**HAC5 (Histone acetyltransferase HAC5) in Arabidopsis thaliana**

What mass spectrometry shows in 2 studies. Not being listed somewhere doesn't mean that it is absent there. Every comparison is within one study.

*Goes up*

- Arabidopsis thaliana Col-0 plants; carbon starvation vs control with carbon: 4.3x (n=4)
- Arabidopsis thaliana plants; carbon starvation vs control with carbon, in atg5 knockout: 4.6x (n=4)
- Arabidopsis thaliana plants; carbon starvation vs control with carbon, in atg7 knockout: 4.7x (n=4)

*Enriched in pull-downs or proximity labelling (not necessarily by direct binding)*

- GFP-trap pull-downs from nuclei of Arabidopsis thaliana shoot tissue; AP1 pull-down vs YFP alone: 9.1x (n=3)